# Canis lupus CAPG (Macrophage-capping protein)

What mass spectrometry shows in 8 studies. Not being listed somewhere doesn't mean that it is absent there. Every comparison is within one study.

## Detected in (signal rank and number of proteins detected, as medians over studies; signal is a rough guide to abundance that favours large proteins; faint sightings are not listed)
mammary tumor — no. 39 of 2000 (1 study)
MDCK cells (Canis lupus familiaris with Influenza A virus) — no. 86 of 1300 (1 study)
endothelial colony-forming cells — no. 290 of 7200 (1 study)
SI-6 cells (Canis lupus familiaris with Influenza A virus) — no. 130 of 1300 (1 study)
mammary gland stroma — no. 82 of 160 (1 study)

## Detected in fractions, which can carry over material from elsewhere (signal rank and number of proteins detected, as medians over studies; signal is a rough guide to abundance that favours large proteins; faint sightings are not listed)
adipose-derived mesenchymal stem cells, culture medium — no. 84 of 400 (1 study)
dog uterine stromal cells, extracellular vesicles — no. 450 of 2200 (1 study)

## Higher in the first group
laser-capture microdissected stroma of canine simple mammary carcinoma tissue; cancer-associated stroma vs matched normal stroma: 2.1x (n=14)

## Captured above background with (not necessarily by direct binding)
streptavidin pull-downs of APEX2 proximity-labelled proteins from MDCK-II cells; Pals1-APEX2-EGFP with H2O2 (0 min) vs no-peroxide control: 5.7x (n=3)

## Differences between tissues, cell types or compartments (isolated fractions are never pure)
pooled cerebrospinal fluid from dogs; SEC fraction 3 (EV-enriched) vs intact CSF: 32x higher (n=3)
pooled cerebrospinal fluid from dogs; SEC fraction 3 vs SEC fraction 4: 16x higher (n=3)
pooled cerebrospinal fluid from dogs; SEC fraction 3 vs SEC fraction 5: 64x higher (n=3)